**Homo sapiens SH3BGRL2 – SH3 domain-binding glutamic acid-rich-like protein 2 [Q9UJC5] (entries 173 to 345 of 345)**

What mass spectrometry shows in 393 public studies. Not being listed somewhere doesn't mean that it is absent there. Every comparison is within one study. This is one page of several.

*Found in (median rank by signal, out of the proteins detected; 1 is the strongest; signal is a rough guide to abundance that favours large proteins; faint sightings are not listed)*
SH-SY5Y cells; #3900 of 7500 (10 studies, middle half 3400 to 4300)
interventricular septum; #3300 of 5400 (1 study)
iPSC-derived cortical neurons; #3400 of 5500 (2 studies, 3200 to 3500)
sperm; #3200 of 5000 (3 studies, 880 to 5100)
K562 cells; #3900 of 7200 (10 studies, middle half 3500 to 4600)
RKO cells; #3900 of 7300 (1 study)
transplanted colon organoids; #3200 of 4700 (1 study)
NB1 cells; #4200 of 8300 (2 studies, 4000 to 4500)
HEK293T cells; #4000 of 7300 (12 studies, middle half 2900 to 4600)
MCF-7 cells; #4000 of 7100 (2 studies, 3200 to 4800)
ovarian tumor; #4100 of 7700 (2 studies, 3800 to 4400)
T47D cells; #3300 of 4800 (1 study)
HEK293 Flp-In cells; #4400 of 8400 (1 study)
iPSC-derived astrocytes; #3700 of 6100 (2 studies, 3100 to 4400)
HEK293 cells; #4100 of 7400 (18 studies, middle half 3400 to 4400)
induced neurons; #4200 of 7600 (3 studies, 2800 to 5100)
gastric cancer cell lines; #4200 of 7500 (1 study)
SNU-C5 cells (Homo sapiens with Escherichia coli); #4600 of 9100 (1 study)
right atrium; #3500 of 5300 (1 study)
skin; #3500 of 5200 (1 study)
melanoma cells; #4200 of 7400 (1 study)
heart left ventricle; #4000 of 6800 (2 studies, 3800 to 4300)
induced pluripotent stem cells; #4300 of 7800 (7 studies, 2700 to 6200)
SNU-C5 cells; #4400 of 8000 (1 study)
MDA-MB-468 cells; #4600 of 8800 (2 studies, 4300 to 5000)
HEL92.1.7 cells; #3800 of 5800 (1 study)
leukemic stem/progenitor cells; #4400 of 7800 (1 study)
lung tumor; #4100 of 6600 (2 studies, 3700 to 4500)
BE(2)-C cells; #4300 of 7400 (1 study)
cardiac organoids; #4100 of 6600 (1 study)
PC-3 cells; #4600 of 8300 (2 studies, 4500 to 4700)
skin tumor; #4100 of 6500 (1 study)
KYSE-270 cells; #4700 of 8300 (1 study)
iPSC-derived neural cells; #4700 of 8300 (1 study)
exocrine pancreas parenchyma; #4000 of 5900 (1 study)
pancreatic cancer cells; #4100 of 6300 (1 study)
prostate cancer organoids; #4400 of 7100 (1 study)
embryoid bodies; #4500 of 7200 (1 study)
iPSC-derived midbrain progenitor cells; #4300 of 6700 (1 study)
iPSC-derived endothelial cells; #4300 of 6700 (1 study)
Merkel cell carcinoma xenograft tumor (Homo sapiens with Mus musculus); #5600 of 11000 (1 study)
retinal pigment epithelium; #4500 of 7100 (1 study)
K029A cells; #4400 of 6600 (1 study)
A549 cells; #4900 of 8000 (2 studies, 3900 to 5900)
U2OS cells; #5100 of 8700 (3 studies, 5000 to 5500)
HAP1 cells; #4700 of 7300 (2 studies, 4600 to 4800)
Hep3B2.1-7 cells; #4500 of 6600 (1 study)
iPSC-derived neuronal cells; #4900 of 7600 (1 study)
embryonic stem cells; #5400 of 9000 (3 studies, 3400 to 5700)
A2780 cells; #5000 of 7300 (1 study)
foreskin fibroblasts; #5600 of 9000 (1 study)
A375 cells; #5300 of 8000 (2 studies, 5000 to 5700)
trophectoderm-like cells; #5600 of 8600 (1 study)
COR-L24 cells; #5600 of 8500 (1 study)
PSN1 cells; #5800 of 8900 (1 study)
lentoid bodies; #5800 of 8700 (1 study)

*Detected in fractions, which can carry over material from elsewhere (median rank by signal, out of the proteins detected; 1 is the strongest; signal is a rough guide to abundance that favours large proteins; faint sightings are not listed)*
red blood cells, membranes; #130 of 440 (1 study)
Caco-2 cells, culture medium; #330 of 2000 (1 study)
blood plasma, extracellular vesicles; #310 of 1100 (2 studies, 210 to 410)
brain white matter, myelin; #770 of 4600 (1 study)
IMR-90 cells, soluble fraction; #1000 of 7100 (1 study)
angular gyrus, Sarkosyl-soluble fraction; #770 of 4000 (1 study)
LS1034 cells, culture medium; #960 of 5700 (1 study)
NBL-S cells, plasma membrane; #1200 of 4800 (1 study)

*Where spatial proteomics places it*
cytosol (UniProt gives nucleus); HEK293 cells

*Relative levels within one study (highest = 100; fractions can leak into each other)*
large intestine cancer cell lines 100, liver cancer cell lines 73, stomach cancer cell lines 60, prostate cancer cell lines 59, down to haematopoietic and lymphoid cancer cell lines 8
MCF7 cells 100, LCC2 cells 72, HCC1954 cells 46, HCC1937 cells 35, down to HCC1569 cells 24
HCC1419 cells 100, MCF7 cells 81, CAL-51 cells 53, BT-20 cells 45, down to MDA-MB-157 cells 18
SUM185PE cells 100, MDA-MB-468 cells 95, HCC1599 cells 79, HCC1937 cells 56, down to MDA-MB-453 cells 23
embryoid bodies 100, embryonic stem cells 56, foreskin fibroblasts 56
SU.86.86 cells 100, TT cells 98, KYSE-270 cells 58, COR-L24 cells 42
HUVEC 100, induced pluripotent stem cells 51, iPSC-derived endothelial cells 15
stromal vascular fraction 100, white adipose tissue 84, adipocytes 33
HuH-1 cells 100, Hep3B cells 61, HepG2 cells 59, PLC/PRF/5 cells 50, down to PH5CH hepatocytes 1
HPAC cells 100, AsPC-1 cells 77, PANC-1 cells 31, Panc 10.05 cells 9, down to SW1990 cells 8
HuH-1 cells 100, Hep3B cells 60, HepG2 cells 58, PLC/PRF/5 cells 49, down to PH5CH cells 1
fractions of neural stem cells: nucleus 100, cytosol 49, whole 38
MOLM-16 cells 100, K562 cells 93, NOMO-1 cells 23

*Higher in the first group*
human A673 Ewing sarcoma cells with doxycycline-inducible EWSR1-FLI1 shRNA; doxycycline-induced EWSR1-FLI1 knockdown vs untreated: 1.6× (n=3)
high-abundance-protein-depleted serum from adult humans; COVID-19 patients vs healthy controls: 1.4× (n=7)
cerebrospinal fluid from human patients; subarachnoid hemorrhage vs control: 3× (n=4)
differentiated epithelial cells of human colon organoids grown in vitro vs stem cells of human colon organoids grown in vitro; differentiated cells vs stem cells: 1.6× (n=3)
human neural stem cells differentiated in culture for 14 days vs human neural stem cells in culture; 14 days of differentiation (PBS) vs undifferentiated: 1.8× (n=3)
embryoid bodies differentiated from human hi12 iPSCs vs human hi12 induced pluripotent stem cells; embryoid bodies vs iPSCs: 2.1× (n=3)
embryoid bodies differentiated from human H9 embryonic stem cells vs human H9 embryonic stem cells; embryoid body differentiation vs undifferentiated stem cells: 1.7× (n=3)
embryoid bodies differentiated from human HS980 embryonic stem cells vs human HS980 embryonic stem cells; embryoid body differentiation vs undifferentiated stem cells: 2.6× (n=3)
human EW-3 Ewing sarcoma cells with doxycycline-inducible EWSR1-ERG shRNA; doxycycline-induced EWSR1-ERG knockdown vs untreated: 1.6× (n=3)
patient-derived GNS166 glioma stem cells cultured as adherent neural stem cell cultures; 5 µM FRB44 vs untreated: 3.1× (n=4)
patient-derived GNS166 glioma stem cells cultured as adherent neural stem cell cultures; 5 µM FRB56 vs untreated: 3× (n=4)
human HEK293T cells; chronic heat stress 39 °C for 4 days vs 37 °C, Hsp90α knockout: 1.6× (n=3)
human HEK293T cells; chronic heat stress 39 °C for 4 days vs 37 °C, Hsp90β knockout: 1.7× (n=3)
human HEK293T cells; NDUFA8 knockout vs wild type: 1.5× (n=3)
hepatic progenitor cells (day 9 of differentiation) derived from human embryonic stem cells; HNF4A DNA-binding domain deletion vs wild type, at day 9: 2.1× (n=4)
proliferative early-passage human IMR90 lung fibroblasts; DMAG-17 (3 days) vs untreated: 1.5× (n=3)
proliferative early-passage human IMR90 lung fibroblasts; serum starvation (0.01% FBS, 1 day) vs complete medium: 1.7× (n=3)
H9 human embryonic stem cells differentiating into induced neurons by NGN2 induction; day 1 vs day 0 of neuronal differentiation: 1.7× (n=2)
H9 human embryonic stem cells differentiating into induced neurons by NGN2 induction; day 2 vs day 0 of neuronal differentiation: 1.6× (n=2)
H9 human embryonic stem cells differentiating into induced neurons by NGN2 induction; day 4 vs day 0 of neuronal differentiation: 1.6× (n=2)
H9 human embryonic stem cells differentiating into induced neurons by NGN2 induction; day 6 vs day 0 of neuronal differentiation: 1.7× (n=2); this study has 3 more such comparisons
human iPSC-derived cells carrying doxycycline-inducible NGN2, cultured feeder-free; day 7 of neuronal induction vs undifferentiated iPSCs: 4.6× (n=3)
human iPSC-derived cells carrying doxycycline-inducible NGN2, cultured feeder-free; day 14 of neuronal induction vs undifferentiated iPSCs: 5.8× (n=3)
human induced pluripotent stem cells 201B7 vs human dermal fibroblasts HDF1388 in culture; iPSC 201B7 vs parental dermal fibroblasts: quantified only in iPSC (n=3)
human induced pluripotent stem cells differentiated into keratinocytes in culture; day 17 of differentiation vs day 0: 2.9× (n=5)
human KOLF2.1J iPSCs differentiated into neurons in culture; day 10 of neuronal differentiation vs undifferentiated iPSCs: 2.4× (n=5)
human KOLF2.1J iPSCs differentiated into neurons in culture; day 14 of neuronal differentiation vs undifferentiated iPSCs: 2.6× (n=5)
human KOLF2.1J iPSCs differentiated into neurons in culture; day 21 of neuronal differentiation vs undifferentiated iPSCs: 3.7× (n=5)
human KOLF2.1J iPSCs differentiated into neurons in culture; day 28 of neuronal differentiation vs undifferentiated iPSCs: 5.2× (n=5)
human NGN3-inducible iPSC-derived neurons (NGN3m line) differentiated in culture; day 5 vs day 3 of doxycycline-induced NGN3 differentiation: 2.1× (n=3)
human Ff-I01 iPSCs differentiated into hepatocyte-like cells in 2D culture; day 4 of differentiation vs day 0 iPSCs: 1.4× (n=2)
human Ff-I01 iPSCs differentiated into hepatocyte-like cells in 2D culture; day 9 of differentiation vs day 0 iPSCs: 1.4× (n=3)
human Ff-I01 iPSCs differentiated into hepatocyte-like cells in 2D culture; day 11 of differentiation vs day 0 iPSCs: 1.8× (n=3)
human Ff-I01 iPSCs differentiated into hepatocyte-like cells in 2D culture; day 13 of differentiation vs day 0 iPSCs: 1.6× (n=3); this study has 2 more such comparisons
human jejunal enteroids derived from adult stem cells; apical-out suspension culture vs Matrigel culture, both in differentiation medium for 6 days: 1.8× (n=4)
human K562 cells stably transduced with a lentiviral vector; LIN28A overexpression vs empty vector: 1.3× (n=3)
human LUHMES cells differentiated towards neurons in culture; day 15 of differentiation vs day 0, wild type: 5.7× (n=3)
human MCF7 breast cancer cells; long-term estrogen-deprived (LTED) vs parental, both serum-starved and unstimulated: 18× (n=3)
human MCF7 breast cancer cells; tamoxifen-resistant (TAMR) vs parental, both serum-starved and unstimulated: 8.7× (n=3)
human MCF7 breast cancer cells; long-term estrogen-deprived (LTED) cells in their own estrogen-free medium vs parental cells in normal medium: 15× (n=3)
human MCF7 breast cancer cells; tamoxifen-resistant (TAMR) cells with 4-hydroxytamoxifen vs parental cells in normal medium: 9.1× (n=3)
human MCF7 breast cancer cells; long-term estrogen deprivation vs parental regular medium: 11× (n=3)
human MM.1S multiple myeloma cells; YKL-06-102 (24 h) vs DMSO: 1.5× (n=2)
human MM.1S multiple myeloma cells; E14 (1 µM, 18 h) vs DMSO: 1.7× (n=4)
human PANC-1 pancreatic cancer cells; RMC-7977 (24 h) vs DMSO: 2× (n=3)
human PANC-1 pancreatic cancer cells; RMC-7977 (168 h) vs DMSO: 5.5× (n=3)
human PaTu-8902 pancreatic cancer cells; 5 uM brequinar (24 h) vs DMSO: 1.3× (n=3)
human PaTu-8902 pancreatic cancer cells; 500 nM brequinar (7 days) vs DMSO: 2× (n=3)
human PaTu-8902 pancreatic cancer cells; 5 uM brequinar (7 days) vs DMSO: 3.4× (n=3)
human PC-3 prostate cancer cells; β-boswellic acid (50 µM, 48 h) vs untreated: 1.6× (n=3)
human RC-K8 lymphoma cell clones; ZNF217 knockout vs wild type: 1.7× (n=4)
human ReNcell neural stem cells differentiated into neurons; day 8 vs day 0 of neuronal induction, 2D culture: 1.6× (n=2)
human ReNcell neural stem cells differentiated into neurons; day 18 vs day 0 of neuronal induction, 2D culture: 1.9× (n=2)
whole saliva of adults aged 55-64 years; periodontitis vs periodontally healthy: 3.6× (n=15)
in vitro differentiated human SGBS adipocytes; rosiglitazone vs DMSO (8 days): 1.9× (n=3)
human SH-SY5Y neuroblastoma cells; heterozygous USP7 knockout vs wild type, differentiated: 3.2× (n=3)
human SH-SY5Y neuroblastoma cells; differentiated vs undifferentiated, wild type: 3.3× (n=3)
human SH-SY5Y neuroblastoma cells; differentiation for 10 days vs undifferentiated, wild type: 2.9× (n=3)
human pluripotent stem cells differentiating into cerebral organoids; 4 days vs 0 min of differentiation: 1.6× (n=4)
human pluripotent stem cells differentiating into cerebral organoids; 8 days vs 0 min of differentiation: 1.7× (n=4)
human SW1222 colorectal cancer cells; hypoxia vs normoxia, both at pH 6.4: 1.5× (n=3)
human SW620 colorectal adenocarcinoma cells vs human SW480 colorectal adenocarcinoma cells; SW620 vs SW480 cells: 2× (n=3)
post-mortem middle temporal lobe grey matter from human donors; early-onset Alzheimer's disease vs age-matched cognitively unimpaired younger controls: 1.9× (n=11)
tissue-engineered human veins; reconditioning with whole blood vs decellularized: 2.2× (n=15)

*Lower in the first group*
adrenal gland tissue from children; adrenocortical tumour vs normal adrenal tissue: 2.6× (n=32)
surgically resected breast tissue from patients with triple-negative breast cancer; triple-negative breast tumor vs matched adjacent non-tumor tissue: 3.1× (n=9)
colorectal carcinoma tissue vs colorectal adenoma tissue; colorectal cancer vs adenoma: 1.8× (n=30)
human HEK293T cells; abasic-modified miR-34a vs negative control siRNA: 1.3× (n=5)
human IMR90 lung fibroblasts; replicative senescence vs proliferative cells: 1.6× (n=4)
human iPSC-derived endothelial cells vs human induced pluripotent stem cells; iPSC-derived endothelial cells (day 21) vs undifferentiated iPSCs: 2.7× (n=3)
human induced pluripotent stem cells differentiated into keratinocytes in culture; passage 0 vs day 17 of differentiation: 1.7× (n=5)
human NGN3-inducible iPSC-derived neurons (NGN3m line) differentiated in culture; day 3 vs day 0 of doxycycline-induced NGN3 differentiation: 1.7× (n=3)
liver tissue from patients with hepatocellular carcinoma; hepatocellular carcinoma tumor vs adjacent non-tumor tissue: 1.7× (n=124)
immune cell-depleted cell pellets (tumor, hepatocyte and stromal cells) from liver tissue of patients with hepatocellular carcinoma; hepatocellular carcinoma tumor vs adjacent non-tumorous liver: 1.6× (n=29)
early-stage non-small cell lung cancer tumours; squamous cell carcinoma vs adenocarcinoma: 1.6× (n=32)
early-stage non-small cell lung cancer tumours; large cell carcinoma vs adenocarcinoma: 1.4× (n=22)
human MHH-ES-1 Ewing sarcoma cells with doxycycline-inducible EWSR1-FLI1 shRNA; doxycycline-induced EWSR1-FLI1 knockdown vs untreated: 2.3× (n=3)
human NCI-H929 multiple myeloma cells; KANSL2 overexpression vs empty-vector control: 1.4× (n=4)
in vitro differentiated human SGBS adipocytes; 10 µM TCBPS vs DMSO (8 days): 2× (n=4)
human SK-N-BE2 neuroblastoma cells expressing Cas9; MPP8 knockout vs non-targeting control: quantified only in NTC control (n=3)

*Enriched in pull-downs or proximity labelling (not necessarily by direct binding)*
APEX2 proximity-labelling streptavidin pull-downs from human HEK293 Flp-In T-REx cells; APEX2-ULK1 vs APEX2 alone, both with FIP200 siRNA: 3.4× (n=3)
anti-MFN2 immunoprecipitations from human MShef11 embryonic stem cells vs anti-IgG control immunoprecipitations from human MShef11 embryonic stem cells; MFN2 pull-down vs IgG control pull-down, in wild-type cells: 3.8× (n=3)

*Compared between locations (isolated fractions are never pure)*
Homo sapiens; primary adipocytes vs stromal vascular fraction: 3.1× lower (n=7)
extracellular vesicles isolated by density gradient from postmortem brain tissue of individuals with Alzheimer's disease; density fraction 7 (mitochondria-enriched EVs) vs fraction 4 (endo-lysosomal-enriched EVs): 2× lower (n=8)
extracellular vesicles isolated by density gradient from postmortem brain tissue of individuals with Alzheimer's disease; density fraction 8 vs fraction 1: 2.4× lower (n=5)
Homo sapiens CD4+ T cells; nucleus vs cytosol, resting cells: 2.8× lower (n=3)
Homo sapiens CD4+ T cells; membrane/organelle fraction vs cytosol, resting cells: 3.9× lower (n=3)
cortical brain tissue of healthy adult humans; isolated cerebral vessels vs bulk cortical tissue: 4.3× lower (n=4)
Homo sapiens; immortalized HCMEC/D3 cells vs primary HBMVEC: 11× lower (n=3)
Homo sapiens HEK293F cells; nuclear fraction vs cytoplasmic fraction: 1.9× lower (n=4)
Homo sapiens; HepG2 cells vs PH5CH hepatocytes: 140× higher (n=3)
Homo sapiens; HUVECs vs iPSCs: 2× higher (n=3)
Homo sapiens; liver sinusoidal endothelial cells vs hepatocytes: 20× lower (n=3)
human neural stem cells; nucleus vs whole cell input: 2.4× higher (n=4)
human neural stem cells; nucleus vs cytosol: 1.9× higher (n=4)